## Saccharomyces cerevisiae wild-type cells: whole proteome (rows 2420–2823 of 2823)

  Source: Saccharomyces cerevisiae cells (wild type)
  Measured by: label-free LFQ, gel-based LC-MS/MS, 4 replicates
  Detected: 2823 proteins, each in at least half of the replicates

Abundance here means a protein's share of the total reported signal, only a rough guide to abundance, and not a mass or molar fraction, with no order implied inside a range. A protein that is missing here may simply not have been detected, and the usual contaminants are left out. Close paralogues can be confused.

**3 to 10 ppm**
  ADD37
  ADH4
  ADR1
  AFG3
  AIM46
  AIR1
  AKL1
  ALE1
  ALR1
  ALY1
  ANB1
  APL3
  APM3
  ARL3
  ASK1
  ATF1
  ATG13
  ATP12
  ATX1
  BCD1
  BCS1
  BEM4
  BER1
  BIK1
  BNI4
  BOI1
  BOL2
  BRE2
  BUD13
  BUD21
  BUD3
  BUD6
  CAF4
  CAF40
  CBF2
  CBP2
  CCL1
  CDC123
  CDC14
  CDC31
  CDC50
  CFD1
  CFT1
  CHS2
  CHS6
  CIA1
  CNB1
  COQ6
  COS8/COS1/COS5/…
  COX11
  COX15
  COX9
  CPR8
  CSA1
  CTF18
  CTP1
  CTR86
  CTT1
  CUE3
  CUZ1
  CYC7
  CYT1
  DCC1
  DIP5
  DMA2
  DML1
  DPB3
  DUF1
  EGH1
  ENB1
  ENV10
  ENV9
  EPT1
  ERG28
  ERG29
  ERP3
  ESL1
  EXO84
  FAB1
  FAL1
  FAR11
  FCF2
  FMP40
  FMP46
  FPK1
  FRQ1
  FUI1
  FUS3
  FYV7
  GCN2
  GDB1
  GDE1
  GID8
  GPA2
  GPM2
  GRS2
  GUP1
  GWT1
  GYL1
  HRT3
  HSF1
  HSV2
  IES3
  IOC2
  IRC22
  JJJ1
  KAP114
  KEI1
  KIC1
  KIN2
  KOG1
  LAS17
  LOT6
  LSM12
  MAD2
  MAK10
  MAK11
  MBA1
  MCD1
  MDL1
  MED8
  MEF2
  MET8
  MIC27
  MKS1
  MLS1
  MMS21
  MOD5
  MRP10
  MRP2
  MRPL16
  MRPL27
  MRPL28
  MRPL33
  MRPL38
  MRPL4
  MRPL40
  MRPL51
  MRX12
  MSD1
  MSF1
  MSI1
  MSN4
  MSW1
  MSY1
  MTR2
  MUD1
  MUP1
  MZM1
  NAF1
  NAR1
  NAT2
  NAT3
  NBP35
  NCA2
  NHP10
  NKP1
  NMD2
  NPR1
  NQM1
  NUT2
  OCA5
  ODC1
  OPI1
  ORC4
  PAL1
  PAN2
  PCL6
  PDC2
  PDE1
  PDP3
  PEP5
  PEP8
  PHM8
  PMT3
  POC4
  POF1
  POL31
  POP2
  PPM2
  PPN1
  PRI2
  PRP11
  PRP22
  PRP28
  PRP39
  PRP6
  PSF3
  PTC4
  PUN1
  PXP1
  PXP2
  PXR1
  QDR2
  RAD26
  RAD52
  RBA50
  RBS1
  REX2
  RGI1
  RGP1
  RIO1
  RKM2
  RKM3
  RMD8
  RML2
  RNH1
  RNH202
  RNY1
  RPL22B
  RRP36
  RRT2
  RSA3
  RSE1
  RSM25
  RTP1
  RUB1
  SAM35
  SBE22
  SCH9
  SCM4
  SCY1
  SEA4
  SEC15
  SEC6
  SET3
  SIW14
  SKG1
  SLF1
  SLM1
  SMB1
  SMC4
  SNF12
  SNF5
  SNU23
  SNX4
  SNX41
  SPC97
  SPT2
  SPT20
  SRP102
  STE12
  STR2
  STR3
  STV1
  SUN4
  TAF8
  TAH11
  TAO3
  TCM62
  TEX1
  TFB1
  TFB4
  TFC3
  THP3
  TIM21
  TIM8
  TLG1
  TNA1
  TOD6
  TOF2
  TRE1
  TRE2
  TRM13
  TSR3
  TUB4
  UBC7
  UBP8
  UBX7
  UPC2
  UTP23
  VHC1
  VNX1
  VPH2
  VPS30
  VPS33
  VPS51
  VPS54
  VPS75
  WTM2
  WWM1
  YAE1
  YBL029C-A
  YBL081W
  YBR085C-A
  YCH1
  YCK3
  YCL012C
  YCR087C-A
  YCS4
  YDR248C
  YEH1
  YGL140C
  YIH1
  YIP5
  YKL091C
  YLF2
  YLR407W
  YML020W
  YML096W
  YMR124W
  YRF1-6/YIL177C/YJL225C/…
  YTH1

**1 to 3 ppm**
  ACK1
  ADA2
  ALG7
  AME1
  ARP1
  ARP6
  BRN1
  BUD4
  BUD7
  CDC25
  CDC43
  COG2
  CTK3
  CWC21
  DAD3
  EAF5
  ECM38
  ECM9
  FAP1
  FAU1
  FKH2
  FLC2
  FYV8
  FZF1
  GDH3
  GRC3
  HDA2
  HDA3
  HMI1
  ICE2
  IDS2
  ISU2
  LAG2
  LCB3
  LSO2
  MRP51
  MRPL9
  MSK1
  NAM8
  NCE103
  NUF2
  NUR1
  OMS1
  ORC2
  OST6
  PEX6
  POL32
  POP6
  PRM8/PRM9
  PRP3
  PRP45
  PXL1
  QCR10
  RAD7
  RAS1
  RER2
  SAC7
  SAK1
  SDH5
  SLD5
  SNU71
  SPC24
  SPC42
  SRL2
  SSL1
  STP3
  STU1
  SWC5
  SWI6
  TAZ1
  TCO89
  TFC6
  TGL5
  TRS130
  UBC6
  UFE1
  VAM6
  VHR1
  YCG1
  YDL085C-A
  YER152C
  YGR127W
  YHR202W
  YLR001C
  YMR310C
  YND1
  YNL320W
  YOR1
  YPR089W
  YVC1

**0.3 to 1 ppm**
  CIN2
  HAA1
  HIR1
  MPA43
  PDR1
  PRP46
  SQS1
  SSK1
  ULA1
  VPS41
  YAP1802